== Equus caballus TMPO (Thymopoietin) ==

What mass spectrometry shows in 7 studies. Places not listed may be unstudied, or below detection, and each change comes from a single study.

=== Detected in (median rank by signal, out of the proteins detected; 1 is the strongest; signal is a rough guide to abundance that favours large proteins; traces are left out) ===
superficial digital flexor tendon: rank 220 of 4600 (1 study)
common digital extensor tendon: rank 230 of 3800 (1 study)
deep digital flexor tendon: rank 260 of 3900 (1 study)
endometrium: rank 330 of 2000 (1 study)
myofibroblasts: rank 620 of 3200 (1 study)
articular cartilage: rank 640 of 3000 (1 study)
dental pulp: rank 510 of 880 (1 study)
right ventricle: rank 1300 of 4600 (1 study)
left atrium: rank 1300 of 4500 (1 study)
left ventricle: rank 1400 of 4500 (1 study)
right atrium: rank 1600 of 3900 (2 studies, 1200 to 2000)